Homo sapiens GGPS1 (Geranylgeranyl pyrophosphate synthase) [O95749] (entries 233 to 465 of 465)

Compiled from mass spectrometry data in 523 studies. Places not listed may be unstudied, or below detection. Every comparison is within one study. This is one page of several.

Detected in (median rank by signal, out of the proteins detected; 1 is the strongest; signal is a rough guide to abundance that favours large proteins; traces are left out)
- U1 cells (Homo sapiens with Human immunodeficiency virus 1) [#3700 of 6400 (1 study)]
- NALM-6 cells [#4100 of 8100 (1 study)]
- low-grade serous ovarian carcinoma cell lines [#3400 of 5500 (1 study)]
- medulloblastoma [#4000 of 7700 (2 studies, 3100 to 4900)]
- HPAF-II cells [#3200 of 4900 (1 study)]
- bone marrow mesenchymal stem cells [#3800 of 7100 (1 study)]
- A375 cells [#3600 of 6200 (9 studies, middle half 3400 to 4000)]
- synovial membrane [#3800 of 7000 (1 study)]
- anterior lens capsule [#3400 of 5500 (1 study)]
- MRC-5 cells [#3500 of 5900 (1 study)]
- MOLM-13 cells [#3700 of 6600 (2 studies, 1900 to 5600)]
- left atrium [#3400 of 5300 (1 study)]
- LS180 cells [#4800 of 11000 (1 study)]
- SIG-M5 cells [#3500 of 5800 (1 study)]
- iPSC-derived neural cells [#4200 of 8300 (1 study)]
- CD34+ hematopoietic stem/progenitor cells [#3900 of 7000 (1 study)]
- Calu-3 cells (Homo sapiens with Severe acute respiratory syndrome coronavirus 2) [#4000 of 7400 (3 studies, 3700 to 5100)]
- stem cell-derived cerebral organoids [#3500 of 5600 (1 study)]
- mesangial cells [#3900 of 6800 (1 study)]
- HPNE cells [#3300 of 4900 (1 study)]
- COR-L24 cells [#4300 of 8500 (1 study)]
- cancer cell lines [#3900 of 6900 (2 studies, 3100 to 4700)]
- HCT116 cells [#3900 of 7000 (8 studies, middle half 3400 to 4600)]
- U-937 cells [#3700 of 6100 (2 studies, 3500 to 3900)]
- LS1034 cells [#4200 of 7900 (1 study)]
- MM.1S cells [#3900 of 7000 (3 studies, 3600 to 4500)]
- 1BR3-hTERT cells [#4100 of 7400 (1 study)]
- cervical squamous cell carcinoma cells [#3800 of 6300 (1 study)]
- Huh7 cells [#4300 of 8200 (5 studies, 2800 to 5300)]
- fibroblasts [#3900 of 6800 (3 studies, 3200 to 4700)]
- embryoid bodies [#4600 of 9500 (1 study)]
- MFM223 and MDA-MB-231 cells [#4000 of 6900 (1 study)]
- enteroids [#3800 of 6300 (1 study)]
- colorectal adenoma [#3800 of 6300 (2 studies, 3300 to 4300)]
- Caco-2 cells (Homo sapiens with Severe acute respiratory syndrome coronavirus 2) [#3700 of 6100 (2 studies, 3300 to 4200)]
- MRC-5 cells (Homo sapiens with Simian adenovirus Y25 with Severe acute respiratory syndrome coronavirus 2) [#3700 of 5900 (1 study)]
- myotubes [#3300 of 4800 (1 study)]
- Mono-Mac-6 cells [#3700 of 6000 (1 study)]
- valve interstitial cells [#4200 of 7600 (1 study)]
- MDA-MB-231 cells [#3800 of 6200 (11 studies, middle half 2600 to 4300)]
- brain endothelial cells [#4500 of 8500 (1 study)]
- T24 cells [#4300 of 7700 (2 studies, 2900 to 5600)]
- ES-2 cells [#3400 of 4800 (1 study)]
- left ventricle [#3500 of 5000 (3 studies, 2900 to 3500)]
- microglia [#4200 of 7200 (1 study)]
- SKOV3-IP1 cells [#3900 of 6300 (1 study)]
- bronchial epithelial cells (Homo sapiens with Severe acute respiratory syndrome-related coronavirus) [#3600 of 5400 (1 study)]
- SET-2 cells [#3800 of 5900 (1 study)]
- skull [#3500 of 5100 (1 study)]
- ME-1 cells [#3800 of 5800 (1 study)]
- ovarian clear cell carcinoma cells [#3900 of 6100 (1 study)]
- PC-3 cells [#4300 of 7500 (5 studies, 3000 to 5800)]
- jejunal enterocytes [#3900 of 6200 (1 study)]
- iPSC-derived cardiomyocytes [#4100 of 6500 (3 studies, 3000 to 5400)]
- kidney tubulointerstitium [#4200 of 6800 (1 study)]
- patient-derived tumoroids [#4100 of 6600 (1 study)]
- pancreas [#4000 of 6300 (2 studies, 4000 to 4100)]
- Ishikawa cells [#4200 of 6800 (1 study)]
- Panc 10.05 cells [#3800 of 5500 (1 study)]
- NCI-H2030 cells [#4600 of 7900 (1 study)]
- exocrine pancreas [#4200 of 6700 (1 study)]
- intestinal epithelial cell monolayers [#3800 of 5500 (1 study)]
- cortical organoids [#4000 of 6100 (1 study)]
- peripheral blood leukemia cells [#3900 of 5600 (1 study)]
- midbrain organoids [#4100 of 6300 (1 study)]
- Ramos cells [#4200 of 6700 (2 studies, 4000 to 4500)]
- BJ-5ta cells [#4200 of 6400 (1 study)]
- MEG-01 cells [#4500 of 7400 (1 study)]
- luminal progenitor cells [#4000 of 5800 (1 study)]
- fibroblasts (Homo sapiens with human cytomegalovirus) [#4200 of 6600 (1 study)]
- NCI-H660 cells [#5100 of 9500 (1 study)]
- EA.hy926 cells [#4700 of 7900 (2 studies, 3300 to 6100)]
- breast [#4500 of 7300 (1 study)]
- Ewing sarcoma cells [#4500 of 7300 (1 study)]
- TEX cells [#4300 of 6800 (1 study)]
- U-87 MG cells [#4500 of 7400 (1 study)]
- germinal vesicle oocytes [#4100 of 6000 (1 study)]
- GP2d cells [#4200 of 6200 (1 study)]
- SKM-1 cells [#4100 of 6000 (1 study)]
- hTERT RPE-1 cells [#4700 of 7800 (2 studies, 4700 to 4800)]
- induced pluripotent stem cells [#4800 of 7900 (7 studies, 3500 to 5500)]
- BLM cells [#4700 of 7700 (1 study)]
- RKO cells [#4400 of 6600 (2 studies, 4100 to 4700)]
- fibroblasts (Homo sapiens with Murine respirovirus) [#4600 of 7300 (1 study)]
- colon organoids [#4700 of 7400 (1 study)]
- trophectoderm-like cells [#5100 of 8600 (1 study)]
- LPS141 cells [#4900 of 8200 (1 study)]
- QBI-293 cells [#4600 of 7000 (1 study)]
- OPM-2 cells [#5000 of 8100 (1 study)]
- GAMG cells [#4600 of 7000 (2 studies, 4400 to 4800)]
- OV81.2 cells [#4700 of 7200 (1 study)]
- K029A cells [#4600 of 6600 (1 study)]
- BE(2)-C cells [#4900 of 7400 (1 study)]
- hESC-derived organoids [#4800 of 7200 (1 study)]
- gastric cancer cell lines [#5000 of 7500 (1 study)]
- HAP1 cells [#5000 of 7400 (6 studies, 3700 to 6200)]
- T-REx-293 cells [#5500 of 8900 (1 study)]
- renal proximal tubular epithelial cells (Homo sapiens with BK polyomavirus) [#5100 of 7500 (1 study)]
- SK-MEL-147 cells [#5200 of 8000 (1 study)]
- NCI-H1568 cells [#5000 of 7200 (1 study)]
- SK-MEL-28 cells [#6200 of 11000 (1 study)]
- renal proximal tubular epithelial cells [#5200 of 7500 (1 study)]
- LM2 cells [#5100 of 7400 (1 study)]
- Flp-In T-REx 293 cells [#5600 of 8300 (1 study)]
- HT-1080 cells [#5800 of 8900 (1 study)]
- PSN1 cells [#5800 of 8900 (1 study)]
- foreskin fibroblasts [#5900 of 9000 (1 study)]
- mammary xenograft tumor (Homo sapiens with Mus musculus) [#5800 of 8300 (1 study)]
- cultured cancer cells [#5800 of 8300 (1 study)]
- Merkel cell carcinoma xenograft tumor (Homo sapiens with Mus musculus) [#7200 of 11000 (1 study)]

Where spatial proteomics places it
- cytosol [U2OS cells, NCI-H1975 cells, Flp-In 293 cells, HEK293 cells, SGBS adipocytes, SGBS preadipocytes, iNeurons, iPSC-CMs]

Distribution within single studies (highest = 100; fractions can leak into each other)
- HCC1187 cells 100, HCC1937 cells 67, SK-BR-3 cells 66, HCC1569 cells 61, down to MCF7 cells 40
- T47D cells 100, MDA-MB-157 cells 88, SUM149PT cells 86, HCC1419 cells 79, down to CAL-51 cells 44
- HT-29 cells 100, induced pluripotent stem cells 58, RKO cells 31
- OCI-AML3 cells 100, OCI-AML2 cells 92, MM6 cells 81, UT-7 cells 71, down to NB4 cells 19
- A375 cells 100, SH-4 cells 66, SK-MEL-3 cells 61, RPMI-7951 cells 56, down to G-361 cells 24
- COG-LL-394h cells 100, Kasumi-2 cells 98, COG-LL-402h cells 98, MN-60 cells 94, down to MOLT-16 cells 44
- TT cells 100, COR-L24 cells 41, SU.86.86 cells 6, KYSE-270 cells 4
- SK-N-AS cells 100, HEK293T cells 82, Jurkat cells 49, CAL-33 cells 41
- HEK293T cells 100, U2OS cells 45, RPE1 cells 43, HCT116 cells 29
- Hep3B cells 100, PLC/PRF/5 cells 76, SNU-182 cells 73, Huh7 cells 70, down to HLE cells 21
- K562 cells 100, NCI-H1975 cells 79, MCF7 cells 58, A431 cells 57, down to SK-MEL-147 cells 15
- PANC-1 cells 100, SW1990 cells 51, HPAC cells 40, AsPC-1 cells 34, down to MIA PaCa-2 cells 25
- Hep3B cells 100, PH5CM-LTb1 cells 83, PH5CH-LTm cells 78, PLC/PRF/5 cells 75, down to HLE cells 21
- NCI-H1437 cells culture medium 100, NCI-H1975 cells culture medium 40, NCI-H23 cells culture medium 18
- KURAMOCHI cells 100, A2780 cells 77, OVSAHO cells 74, JHOC-5 cells 59, down to ES-2 cells 33
- K562 cells 100, MOLM-16 cells 60, NOMO-1 cells 25
- MCF10A cells 100, BT-549 cells 98, MDA-MB-231 cells 18

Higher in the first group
- gefitinib (48 h) vs untreated, both with BCL6 siRNA — human A431 epidermoid carcinoma cells — 1.4× (n=3)
- triple-negative breast tumor vs matched adjacent non-tumor tissue — surgically resected breast tissue from patients with triple-negative breast cancer — 2.7× (n=9)
- SARS-CoV-2 infection (24 h) vs mock — human Calu-3 cells — 1.4× (n=3)
- day 43 vs day 0 of differentiation — human cerebral organoids derived from stem cells — 1.4× (n=4)
- day 70 vs day 0 of differentiation — human cerebral organoids derived from stem cells — 1.7× (n=4)
- day 120 vs day 0 of differentiation — human cerebral organoids derived from stem cells — 1.8× (n=4)
- differentiated cells vs stem cells — differentiated epithelial cells of human colon organoids grown in vitro vs stem cells of human colon organoids grown in vitro — 1.5× (n=3)
- cortical organoids (IDMA medium) vs undifferentiated iPSCs — 10-week cortical organoids differentiated from human induced pluripotent stem cells vs human induced pluripotent stem cells (UCLiOO017-A-1 line) — 2.4× (n=3)
- cortical organoids (BrainPhys medium) vs undifferentiated iPSCs — 10-week cortical organoids differentiated from human induced pluripotent stem cells vs human induced pluripotent stem cells (UCLiOO017-A-1 line) — 2.4× (n=3)
- 14 days of differentiation (PBS) vs undifferentiated — human neural stem cells differentiated in culture for 14 days vs human neural stem cells in culture — 1.7× (n=3)
- 30 days of differentiation vs undifferentiated stem cells — human neocortex-derived neuroepithelial stem cell cultures — 4.8× (n=3)
- 60 days of differentiation vs undifferentiated stem cells — human neocortex-derived neuroepithelial stem cell cultures — 4.2× (n=3)
- 90 days of differentiation vs undifferentiated stem cells — human neocortex-derived neuroepithelial stem cell cultures — 5.7× (n=3)
- 120 days of differentiation vs undifferentiated stem cells — human neocortex-derived neuroepithelial stem cell cultures — 2.8× (n=2)
- embryoid body differentiation vs undifferentiated stem cells — embryoid bodies differentiated from human H9 embryonic stem cells vs human H9 embryonic stem cells — 1.3× (n=3)
- embryoid body differentiation vs undifferentiated stem cells — embryoid bodies differentiated from human HS980 embryonic stem cells vs human HS980 embryonic stem cells — 1.5× (n=3)
- 5 µM FRB44 vs untreated — patient-derived GNS166 glioma stem cells cultured as adherent neural stem cell cultures — 1.9× (n=4)
- 5 µM FRB56 vs untreated — patient-derived GNS166 glioma stem cells cultured as adherent neural stem cell cultures — 1.9× (n=4)
- YRDC knockdown vs control knockdown, both in high threonine medium — human GSC456 glioblastoma stem cells — 1.4× (n=4)
- chloroquine vs untreated, both DDI2 knockout — human Hap1 cells — 1.7× (n=2)
- auxin-induced UPF1 depletion (24 h) vs DMSO — human HCT116 cells with auxin-inducible degron-tagged UPF1 — 1.6× (n=4)
- doxycycline induction of GFP-TDP-43 wild type vs uninduced — human HEK-293 cells with a doxycycline-inducible GFP-TDP-43 wild type transgene — 1.7× (n=4)
- COX6B1 knockout vs wild type — human HEK293 cells — 1.6× (n=3)
- ATP5F1B knockout vs wild type — human HEK293 cells — 1.6× (n=3)
- doxycycline-induced SPG7 E409Q vs uninduced (DMSO) — human HEK cells with inducible His-tagged SPG7 — 1.5× (n=5)
- HNF4A DNA-binding domain deletion vs wild type, at day 16 — immature hepatocytes (day 16 of differentiation) derived from human embryonic stem cells — 1.7× (n=4)
- ionizing radiation-induced senescence vs proliferating cells — human hTERT RPE-1 retinal pigment epithelial cells — 2.5× (n=4)
- Inflachromene (5 days) vs untreated — proliferative early-passage human IMR90 lung fibroblasts — 2.8× (n=3)
- serum starvation (0.01% FBS, 1 day) vs complete medium — proliferative early-passage human IMR90 lung fibroblasts — 1.6× (n=3)
- Ngn2-induced neurons (18 days) vs hiPSCs — human hiPSC-derived Ngn2-induced neurons vs human hiPSCs — 3× (n=2)
- differentiation time point 10 vs time point 1 — human iPSC-derived NGN2-induced glutamatergic neurons — 3.3× (n=2)
- day 8 vs day 0 of neuronal differentiation — H9 human embryonic stem cells differentiating into induced neurons by NGN2 induction — 1.9× (n=2)
- day 10 vs day 0 of neuronal differentiation — H9 human embryonic stem cells differentiating into induced neurons by NGN2 induction — 2.3× (n=2)
- day 12 vs day 0 of neuronal differentiation — H9 human embryonic stem cells differentiating into induced neurons by NGN2 induction — 2.3× (n=2)
- day 7 of neuronal induction vs undifferentiated iPSCs — human iPSC-derived cells carrying doxycycline-inducible NGN2, cultured feeder-free — 2.4× (n=3)
- day 14 of neuronal induction vs undifferentiated iPSCs — human iPSC-derived cells carrying doxycycline-inducible NGN2, cultured feeder-free — 2.1× (n=3)
- day 60 vs day 5 of maturation, cTnC D65A mutant — human iPSC-derived cardiomyocytes — 3.3× (n=3)
- day 7 of neuronal differentiation vs undifferentiated iPSCs — human KOLF2.1J iPSCs differentiated into neurons in culture — 1.6× (n=5)
- day 10 of neuronal differentiation vs undifferentiated iPSCs — human KOLF2.1J iPSCs differentiated into neurons in culture — 3× (n=5)
- day 14 of neuronal differentiation vs undifferentiated iPSCs — human KOLF2.1J iPSCs differentiated into neurons in culture — 3.9× (n=5)
- day 21 of neuronal differentiation vs undifferentiated iPSCs — human KOLF2.1J iPSCs differentiated into neurons in culture — 3.3× (n=5)
- day 28 of neuronal differentiation vs undifferentiated iPSCs — human KOLF2.1J iPSCs differentiated into neurons in culture — 3× (n=5)
- day 4 of differentiation vs day 0 iPSCs — human Ff-I01 iPSCs differentiated into hepatocyte-like cells in 2D culture — 1.4× (n=2)
- PUM2 siRNA vs non-targeting siRNA — human KGN granulosa tumor cells — 1.6× (n=3)
- hepatocellular carcinoma tumor vs adjacent non-tumor tissue — liver tissue from patients with hepatocellular carcinoma — 2.5× (n=124)
- hepatocellular carcinoma tumor vs matched adjacent non-tumor tissue — liver tissue of hepatocellular carcinoma patients — 4.1× (n=8)
- LNCaP prostate cancer cells vs benign RWPE-1 cells, both in MEM — human LNCaP prostate cancer cells vs human RWPE-1 benign prostate epithelial cells — 1.6× (n=3)
- 10 nM R1881 vs ethanol vehicle — human LNCaP cells grown in charcoal-stripped serum medium — 2.7× (n=3)
- TGF-β1 (10 days) vs untreated — human MCF10A cells — 1.5× (n=2)
- FGF2 (24 h) vs control — human MCF-7 breast cancer cells — 2.1× (n=3)
- FGF4 (24 h) vs control — human MCF-7 breast cancer cells — 1.8× (n=3)
- long-term estrogen-deprived (LTED) vs parental, both serum-starved and unstimulated — human MCF7 breast cancer cells — 1.6× (n=3)
- long-term estrogen deprivation vs parental regular medium — human MCF7 breast cancer cells — 1.5× (n=3)
- palbociclib (7 days) vs DMSO, in serum-containing medium — human MDA-MB-231 breast cancer cells — 1.9× (n=2)
- palbociclib (7 days) vs DMSO, serum-free medium for the last 24 h — human MDA-MB-231 breast cancer cells — 1.6× (n=3)
- 100 nM crenolanib vs DMSO control — human MOLM-14 acute myeloid leukemia cells — 1.3× (n=3)
- IFN-γ (48 h) vs no IFN-γ, both with negative control siRNA — human NCI-H1944 lung adenocarcinoma cells — 1.4× (n=3)
- CDS2 knockout vs control sgRNA — human NCI-H2030 lung cancer cells — 1.8× (n=4)
- doxycycline-induced CDS2 knockout vs DMSO vehicle — human OMM2.5 uveal melanoma cells expressing Cas9 with a doxycycline-inducible CDS2 sgRNA — 1.3× (n=3)
- RMC-7977 (168 h) vs DMSO — human PANC-1 pancreatic cancer cells — 2.5× (n=3)
- JWJ-01-306 (5 days) vs DMSO — human pancreatic ductal adenocarcinoma cells — 1.5× (n=3)
- day 8 vs day 0 of neuronal induction, 2D culture — human ReNcell neural stem cells differentiated into neurons — 2× (n=2)
- day 18 vs day 0 of neuronal induction, 2D culture — human ReNcell neural stem cells differentiated into neurons — 2.3× (n=2)
- day 8 vs day 0 of neuronal induction, 3D culture — human ReNcell neural stem cells differentiated into neurons — 1.3× (n=2)
- differentiated vs undifferentiated, wild type — human SH-SY5Y neuroblastoma cells — 2.2× (n=3)
- retinoic acid then retinoic acid plus TPA in 3% FBS for 6 days vs undifferentiated — human SH-SY5Y neuroblastoma cells — 1.6× (n=3)
- differentiation for 10 days vs undifferentiated, wild type — human SH-SY5Y neuroblastoma cells — 2.3× (n=3)
- 8 days vs 0 min of differentiation — human pluripotent stem cells differentiating into cerebral organoids — 1.3× (n=4)
- 2% DMSO vs N2B27 medium without DMSO — human naive pluripotent stem cells differentiated in 2D culture toward trophectoderm — 1.7×

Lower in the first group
- EBV infection (2 days) vs uninfected — primary B cells isolated from human peripheral blood and cultured — 1.7× (n=3)
- EBV infection (4 days) vs uninfected — primary B cells isolated from human peripheral blood and cultured — 3.4× (n=3)
- EBV infection (7 days) vs uninfected — primary B cells isolated from human peripheral blood and cultured — 4.4× (n=3)
- EBV infection (14 days) vs uninfected — primary B cells isolated from human peripheral blood and cultured — 5.2× (n=3)
- EBV infection (28 days) vs uninfected — primary B cells isolated from human peripheral blood and cultured — 5.1× (n=3)
- indisulam (24 h) vs DMSO — human HCT116 cells — 1.8× (n=6)
- ATP5MG-tFT expression vs no fusion protein — human HEK293 Flp-In T-REx cells — quantified only in no fusion (n=4)
- chronic heat stress 39 °C for 4 days vs 37 °C, wild type — human HEK293T cells — 1.6× (n=3)
- MG132 (from 2 h after infection) vs no MG132, in vaccinia virus infection at 12 h — human HFFF-TERT fibroblasts — 1.4× (n=3)
- MERS-CoV infection (24 h) vs mock — human Huh7 hepatoma cells — 1.4× (n=3)
- day 11 of differentiation vs day 0 iPSCs — human Ff-I01 iPSCs differentiated into hepatocyte-like cells in 2D culture — 1.6× (n=3)
- day 13 of differentiation vs day 0 iPSCs — human Ff-I01 iPSCs differentiated into hepatocyte-like cells in 2D culture — 1.9× (n=3)
- day 17 of differentiation vs day 0 iPSCs — human Ff-I01 iPSCs differentiated into hepatocyte-like cells in 2D culture — 4× (n=2)
- day 21 of differentiation vs day 0 iPSCs — human Ff-I01 iPSCs differentiated into hepatocyte-like cells in 2D culture — 1.9× (n=3)
- 100 nM CG-428 (2 h) vs DMSO — human KM-12 colorectal cancer cells — 1.8× (n=3)
- MALAT1 knockdown vs negative control — human LM3 hepatocellular carcinoma cells — quantified only in control (n=3)
- MDA-MB-231 triple-negative breast cancer cells vs non-tumorigenic MCF-10A cells — human MDA-MB-231 breast cancer cells vs human MCF-10A breast epithelial cells — 5.4× (n=9)
- day 59 duct-like organoids vs day 13 pancreatic progenitors — pancreatic cells differentiated in vitro from human embryonic stem cell line HUES8 — 1.5× (n=3)
- JNJ-64619178 plus indisulam (96 h) vs DMSO — human PSN1 pancreatic cancer cells — 2.4× (n=8)
- temozolomide for 6 days vs untreated — human U251 glioblastoma cells under continuous temozolomide treatment — 1.6× (n=5)
- temozolomide for 10 days vs untreated — human U251 glioblastoma cells under continuous temozolomide treatment — 1.5× (n=5)

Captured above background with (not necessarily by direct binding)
- FLAG-AK2 pull-down vs empty vector pull-down, both SDA crosslinked in cells — anti-FLAG pull-downs from human 293 cells transfected with FLAG-AK2 vs anti-FLAG pull-downs from human 293 cells transfected with empty vector — 2.8× (n=3)
- APEX2-ULK1 vs APEX2 alone, both with non-targeting siRNA — APEX2 proximity-labelling streptavidin pull-downs from human HEK293 Flp-In T-REx cells — quantified only in APEX2-ULK1, control siRNA (n=3)
- BirA-TRIM2 wild type vs BirA alone, both with proteasome inhibitor — streptavidin pull-downs of biotinylated AviTag-ubiquitin from human HEK293T cells co-expressing HA-BirA fusions — 2× (n=4)
- BirA-TRIM2 wild type vs BirA alone, no proteasome inhibitor — streptavidin pull-downs of biotinylated AviTag-ubiquitin from human HEK293T cells co-expressing HA-BirA fusions — 2.8× (n=2)
- APEX2-ULK1 wild type vs APEX2 alone, both tethered to mitochondria — APEX2 proximity-labelling streptavidin pull-downs from human U2OS Flp-In T-REx cells expressing mitochondria-anchored FRB-FIS1 — quantified only in ULK1 wild-type (n=3)

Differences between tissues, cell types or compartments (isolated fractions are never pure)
- nucleus vs cytosol, resting cells — Homo sapiens CD4+ T cells — 5.1× lower (n=3)
- membrane/organelle fraction vs cytosol, resting cells — Homo sapiens CD4+ T cells — 3.9× lower (n=3)
- HLE cells vs PH5CH hepatocytes — Homo sapiens — 2.7× lower (n=3)
- HT-29 cells vs iPSCs — Homo sapiens — 1.7× higher (n=3)
- hiPS cells vs HEK293 cells, both carrying inducible KRAB-dCas9 — Homo sapiens — 7× lower (n=3)
- KURAMOCHI vs NIHOVCAR3 cells — Homo sapiens — 2.2× higher (n=6)
- KURAMOCHI vs CAOV3 cells — Homo sapiens — 1.8× higher (n=6)
- hSYN1::dTomato+ neurons vs SOX2::EGFP+ progenitors at day 120 — Homo sapiens — 1.4× higher (n=3)
- islets vs exocrine tissue, non-pregnant — Homo sapiens — 1.6× higher (n=6)
- PC3 vs 22RV1 cells, both vehicle controls in full medium — Homo sapiens — 3.1× lower (n=2)